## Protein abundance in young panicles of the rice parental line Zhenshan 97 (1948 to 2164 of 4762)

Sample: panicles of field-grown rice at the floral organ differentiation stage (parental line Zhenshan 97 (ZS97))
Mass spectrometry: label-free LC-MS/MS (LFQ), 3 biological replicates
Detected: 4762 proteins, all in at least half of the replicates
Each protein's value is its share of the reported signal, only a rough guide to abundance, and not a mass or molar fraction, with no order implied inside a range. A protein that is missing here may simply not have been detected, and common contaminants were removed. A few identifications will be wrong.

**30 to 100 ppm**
OsMH_01T0006000.1, 1-deoxy-D-xylulose 5-phosphate reductoisomerase, chloroplastic
OsMH_01T0008300.4, paired amphipathic helix protein Sin3-like 3
OsMH_01T0031300.2, plastidic glucose transporter 4 isoform X1
OsMH_01T0031900.1, delta(7)-sterol-C5(6)-desaturase
OsMH_01T0032500.1, probable calcium-binding protein CML16
OsMH_01T0090100.1, nuclear pore complex protein NUP35
OsMH_01T0103500.1, GDSL esterase/lipase At5g45910 isoform X2
OsMH_01T0143200.2, dynein light chain 1, cytoplasmic
OsMH_01T0145500.4, zinc finger CCCH domain-containing protein 6
OsMH_01T0151800.1, geranylgeranyl diphosphate reductase
OsMH_01T0153900.1, methyltransferase-like protein 1
OsMH_01T0159300.1, probable ubiquitin-conjugating enzyme E2 C
OsMH_01T0172200.1, peptidyl-prolyl cis-trans isomerase A1
OsMH_01T0177900.2, S-adenosylmethionine synthase 3
OsMH_01T0212300.1, GDSL esterase/lipase At1g09390
OsMH_01T0214700.1, serine carboxypeptidase-like 33
OsMH_01T0292500.4, AMSH-like ubiquitin thioesterase 3
OsMH_01T0345000.1, pentatricopeptide repeat-containing protein At4g38150
OsMH_01T0378800.1, UBP1-associated proteins 1C
OsMH_01T0383800.3, NADH dehydrogenase [ubiquinone] complex I, assembly factor 7
OsMH_01T0404500.1, probable inactive receptor kinase At2g26730
OsMH_01T0407200.1, GTP-binding nuclear protein Ran-1
OsMH_01T0435800.1, HD domain-containing protein 2 homolog
OsMH_01T0453200.1, iron-sulfur cluster assembly scaffold protein IscU
OsMH_01T0468400.5, UPF0678 fatty acid-binding protein-like protein At1g79260
OsMH_01T0532300.1, phosphoenolpyruvate carboxylase, housekeeping isozyme
OsMH_01T0621600.1, actin-7
OsMH_01T0623900.1, DNA polymerase alpha catalytic subunit
OsMH_01T0624800.1, AUGMIN subunit 7
OsMH_01T0626100.2, 5-3 exoribonuclease 3 isoform X1
OsMH_01T0636600.1, ubinuclein-1 isoform X2
OsMH_01T0653400.2, structural maintenance of chromosomes protein 2-1
OsMH_01T0679400.1, autophagy-related protein 18a
OsMH_01T0694000.1, protein ASPARTIC PROTEASE IN GUARD CELL 2
OsMH_02T0037900.1, splicing factor 3B subunit 1 isoform X2
OsMH_02T0038500.1, sucrose-phosphatase 2
OsMH_02T0045900.5, probable protein phosphatase 2C 10 isoform X2
OsMH_02T0061000.2, biotin--protein ligase 2 isoform X2
OsMH_02T0077200.1, chaperone protein ClpB3, mitochondrial
OsMH_02T0217200.1, protein O-linked-mannose beta-1,4-N-acetylglucosaminyltransferase 2-like
OsMH_02T0239100.1, LOW QUALITY PROTEIN: uncharacter...
OsMH_02T0348300.1, ran-binding protein 10
OsMH_02T0395300.1, eukaryotic translation initiation factor isoform 4G-2
OsMH_02T0415300.1, replication protein A 32 kDa subunit B isoform X2
OsMH_02T0420200.1, putative nuclear RNA export factor SDE5
OsMH_02T0421800.1, DEAD-box ATP-dependent RNA helicase 8
OsMH_02T0431900.2, ubiquitin carboxyl-terminal hydrolase isozyme L3 isoform X2
OsMH_02T0434700.1, acetylglutamate kinase
OsMH_02T0443300.1, tRNA pseudouridine synthase A, mitochondrial
OsMH_02T0446600.1, probable N6-adenosine-methyltransferase MT-A70-like
OsMH_02T0481600.3, protein CROWDED NUCLEI 1
OsMH_02T0490400.3, PHD finger protein At3g20280
OsMH_02T0513400.1, serine/threonine-protein kinase EDR1
OsMH_02T0553300.1, probable alpha,alpha-trehalose-phosphate synthase
OsMH_02T0564200.1, 26S protease regulatory subunit 6A homolog
OsMH_02T0571600.1, transcriptional corepressor LEUNIG_HOMOLOG
OsMH_02T0574000.1, protein QUIRKY
OsMH_02T0583500.2, probable prolyl 4-hydroxylase 3
OsMH_03T0009100.1, folylpolyglutamate synthase isoform X2
OsMH_03T0034300.1, cysteine-rich repeat secretory protein 11
OsMH_03T0071100.4, phytoene dehydrogenase, chloroplastic/chromoplastic isoform X2
OsMH_03T0100900.2, nuclear receptor coactivator 6-like isoform X2
OsMH_03T0104500.3, superoxide dismutase
OsMH_03T0122100.2, protein OBERON 3
OsMH_03T0137700.4, probable phosphomevalonate kinase isoform X1
OsMH_03T0143300.1, protein DENND6B
OsMH_03T0147600.1, BTB/POZ domain-containing protein At3g09030
OsMH_03T0170400.1, beta-taxilin isoform X4
OsMH_03T0180500.2, probable protein phosphatase 2C 33
OsMH_03T0182800.3, acetate/butyrate--CoA ligase AAE7, peroxisomal
OsMH_03T0184300.3, probable glutamyl endopeptidase, chloroplastic
OsMH_03T0203500.2, ABC transporter I family member 6, chloroplastic
OsMH_03T0203700.5, probable inactive receptor kinase At5g58300
OsMH_03T0206100.4, valine--tRNA ligase, mitochondrial 1 isoform X1
OsMH_03T0227700.1, beta-adaptin-like protein C
OsMH_03T0275900.2, ubiquinone biosynthesis protein COQ9-B, mitochondrial
OsMH_03T0276500.1, probable nucleoredoxin 1-2
OsMH_03T0357400.1, polyadenylate-binding protein RBP45 isoform X2
OsMH_03T0371900.1, multiple organellar RNA editing factor 3, mitochondrial
OsMH_03T0376900.2, paladin
OsMH_03T0415100.9, exportin-7-A isoform X1
OsMH_03T0437600.1, probable translation initiation factor eIF-2B subunit delta
OsMH_03T0441300.2, 7-methylguanosine phosphate-specific 5-nucleotidase A
OsMH_03T0486600.1, zinc finger CCCH domain-containing protein 24-like
OsMH_03T0488600.1, putative linoleate 9S-lipoxygenase 3
OsMH_03T0533800.1, protein-lysine N-methyltransferase N6AMT2
OsMH_03T0583600.1, DNA ligase 1
OsMH_03T0583900.1, splicing factor 3B subunit 6-like protein
OsMH_03T0589200.1, protein FLX-like 1
OsMH_03T0600400.3, zinc finger matrin-type protein 2
OsMH_03T0611300.1, GDSL esterase/lipase At3g48460
OsMH_03T0623400.1, probable carbohydrate esterase At4g34215 isoform X2
OsMH_03T0628500.2, phytochrome C
OsMH_04T0159700.1, uncharacterized protei...
OsMH_04T0171900.1, LOW QUALITY PROTEIN: primary amine oxidase
OsMH_04T0217400.1, probable ribose-5-phosphate isomerase 1
OsMH_04T0230000.1, tRNA (adenine(58)-N(1))-methyltransferase catalytic subunit TRMT61A
OsMH_04T0299800.1, zinc finger CCCH domain-containing protein 27
OsMH_04T0301900.1, histone acetyltransferase KAT6B-like
OsMH_04T0302600.1, glycine--tRNA ligase, mitochondrial 1
OsMH_04T0327400.1, protein GrpE
OsMH_04T0336100.2, protein phosphatase methylesterase 1
OsMH_04T0357000.1, poly(A)-specific ribonuclease PARN
OsMH_04T0373000.2, probable inactive receptor kinase At1g27190
OsMH_04T0405500.1, alpha-amylase/subtilisin inhibitor
OsMH_04T0422200.1, glutamate dehydrogenase 2
OsMH_04T0434500.5, coiled-coil domain-containing protein 124
OsMH_04T0441200.1, dof zinc finger protein DOF4.6 isoform X1
OsMH_04T0476000.1, calcium-transporting ATPase 8, plasma membrane-type
OsMH_04T0484000.1, peroxisomal 2,4-dienoyl-CoA reductase
OsMH_04T0489900.1, nucleolin 2
OsMH_04T0529700.1, probable plastid-lipid-associated protein 13, chloroplastic
OsMH_04T0548000.1, protein YLS9
OsMH_04T0552700.2, transportin-1
OsMH_04T0557900.1, katanin p80 WD40 repeat-containing subunit B1 homolog
OsMH_05T0003700.1, probable phosphoribosylformylglycinamidine synthase, chloroplastic/mitochondrial
OsMH_05T0018700.1, 50S ribosomal protein L10, chloroplastic
OsMH_05T0019900.1, tetraspanin-3
OsMH_05T0024600.1, dnaJ homolog subfamily B member 1
OsMH_05T0142100.1, thioredoxin domain-containing protein PLP3A
OsMH_05T0172100.1, germin-like protein 5-1
OsMH_05T0306500.1, peptide methionine sulfoxide reductase B3, chloroplastic
OsMH_05T0341100.1, protein BUD31 homolog 2
OsMH_05T0342000.3, mediator of RNA polymerase II transcription subunit 13
OsMH_05T0350100.1, uracil phosphoribosyltransferase
OsMH_05T0363800.1, sorting and assembly machinery component 50 homolog A
OsMH_05T0413300.5, SNF1-related protein kinase catalytic subunit alpha KIN10
OsMH_05T0433700.1, 50S ribosomal protein L7/L12
OsMH_06T0009300.1, cellulose synthase-like protein D2
OsMH_06T0009900.1, 5-methylthioadenosine/S-adenosylhomocysteine nucleosidase 2
OsMH_06T0010000.1, binding partner of ACD11 1
OsMH_06T0012500.1, acyl-CoA-binding protein
OsMH_06T0013800.1, chaperone protein DnaJ
OsMH_06T0022200.1, peroxisomal membrane protein 11-5
OsMH_06T0022500.3, RNA-binding protein 1
OsMH_06T0025500.1, peptidyl-prolyl cis-trans isomerase CYP18-1
OsMH_06T0031300.1, transcription initiation factor TFIID subunit 14b
OsMH_06T0049600.1, GDSL esterase/lipase At5g45910
OsMH_06T0055900.1, serine/threonine-protein phosphatase PP1
OsMH_06T0066200.3, vesicle-associated membrane protein 711
OsMH_06T0094800.1, mitochondrial phosphate carrier protein 3, mitochondrial
OsMH_06T0099400.1, alternative NAD(P)H-ubiquinone oxidoreductase C1, chloroplastic/mitochondrial isoform X1
OsMH_06T0134700.1, THO complex subunit 4D
OsMH_06T0154400.1, heat shock factor-binding protein 1
OsMH_06T0275000.1, receptor-like protein kinase HERK 1 isoform X1
OsMH_06T0309400.4, DEAD-box ATP-dependent RNA helicase 31
OsMH_06T0330600.2, aspartate aminotransferase, mitochondrial
OsMH_06T0380400.1, DEAD-box ATP-dependent RNA helicase 52A isoform X1
OsMH_06T0423500.1, protein ECERIFERUM 3
OsMH_06T0466100.3, GATA transcription factor 20
OsMH_06T0467300.2, subtilisin-like protease SBT2.6 isoform X1
OsMH_06T0480100.3, CDPK-related kinase 3
OsMH_06T0491100.3, protein argonaute 1D
OsMH_07T0062100.1, 2-deoxymugineic-acid 2-dioxygenase-like
OsMH_07T0083600.1, bifunctional phosphatase IMPL2, chloroplastic
OsMH_07T0147500.1, mRNA-decapping enzyme-like protein
OsMH_07T0320800.2, L-ascorbate oxidase homolog
OsMH_07T0337000.1, thiamine thiazole synthase 2, chloroplastic
OsMH_07T0337200.1, protein translation factor SUI1 homolog
OsMH_07T0375400.5, ribosome-recycling factor, chloroplastic
OsMH_07T0396000.1, FRIGIDA-like protein 3 isoform X1
OsMH_07T0416000.2, DNA-directed RNA polymerases II, IV and V subunit 9A isoform X1
OsMH_07T0469400.2, mediator of RNA polymerase II transcription subunit 33A
OsMH_07T0473400.1, ABSCISIC ACID-INSENSITIVE 5-like protein 5
OsMH_08T0000300.3, ENHANCER OF AG-4 protein 2
OsMH_08T0006600.1, protein mago nashi homolog isoform X2
OsMH_08T0008400.1, 50S ribosomal protein L30
OsMH_08T0030700.1, cysteine-rich repeat secretory protein 55
OsMH_08T0050800.1, protein PAF1 homolog
OsMH_08T0068000.1, sm-like protein LSM7
OsMH_08T0088400.1, acyl-[acyl-carrier-protein] desaturase 6, chloroplastic
OsMH_08T0093200.2, AUGMIN subunit 2
OsMH_08T0160700.1, early nodulin-like protein 3
OsMH_08T0235700.1, D-aminoacyl-tRNA deacylase
OsMH_08T0288000.1, serine/arginine-rich splicing factor SR45a-like isoform X2
OsMH_08T0323600.1, chromatin remodeling protein EBS isoform X2
OsMH_08T0341300.1, temperature-induced lipocalin-1
OsMH_08T0354400.1, subtilisin-like protease SBT1.5
OsMH_08T0371000.1, zinc finger protein zpr1 isoform X1
OsMH_08T0393500.1, tricin synthase 2
OsMH_08T0399000.1, 60S ribosomal protein L31
OsMH_08T0414300.3, ranBP2-type zinc finger protein At1g67325 isoform X2
OsMH_08T0432200.1, methionine aminopeptidase 2A isoform X1
OsMH_08T0446200.2, probable uridine nucleosidase 1 isoform X1
OsMH_09T0318200.1, glucosamine 6-phosphate N-acetyltransferase 1
OsMH_09T0349500.1, protein SHI RELATED SEQUENCE 1
OsMH_09T0357100.1, mediator of RNA polymerase II transcription subunit 4
OsMH_09T0358100.2, trafficking protein particle complex subunit 2-like protein
OsMH_09T0360300.1, enoyl-CoA hydratase 2, peroxisomal isoform X2
OsMH_09T0373000.1, signal peptidase complex subunit 3B
OsMH_09T0382700.1, R3H domain-containing protein 1
OsMH_10T0051600.2, vesicle-associated membrane protein 714
OsMH_10T0095600.2, V-type proton ATPase subunit a3
OsMH_10T0098500.1, transcription initiation factor IIF subunit alpha isoform X3
OsMH_10T0206400.1, ras-related protein Rab11D
OsMH_10T0245100.1, 3-ketoacyl-CoA synthase 20
OsMH_10T0302300.6, pre-mRNA-processing protein 40C isoform X1
OsMH_10T0310000.1, alpha-galactosidase isoform X2
OsMH_10T0328800.1, methionine gamma-lyase
OsMH_10T0329800.1, germinal center kinase 1
OsMH_10T0360700.1, expansin-B4
OsMH_10T0377400.1, dnaJ homolog subfamily C GRV2
OsMH_11T0004400.1, mRNA turnover protein 4 homolog isoform X1
OsMH_11T0058500.1, long chain acyl-CoA synthetase 9, chloroplastic
OsMH_11T0093000.2, serine carboxypeptidase-like 42 isoform X1
OsMH_11T0365300.3, oligouridylate-binding protein 1B
OsMH_12T0011700.1, ethanolamine-phosphate cytidylyltransferase
OsMH_12T0013200.1
OsMH_12T0028900.2, probable auxin efflux carrier component 1b
OsMH_12T0059000.4, 60S ribosomal protein L3
OsMH_12T0100400.1, chaperone protein ClpC2, chloroplastic
OsMH_12T0195400.1, serine/threonine-protein kinase TIO
OsMH_12T0210900.1, UDP-glucose 6-dehydrogenase 4
OsMH_12T0234500.2, transcription factor SPT20 homolog isoform X2
OsMH_12T0273900.2, glutathione synthetase, chloroplastic isoform X2
OsMH_12T0306000.1, DNA-directed RNA polymerases II, IV and V subunit 9B
OsMH_12T0358100.1, COP9 signalosome complex subunit 6a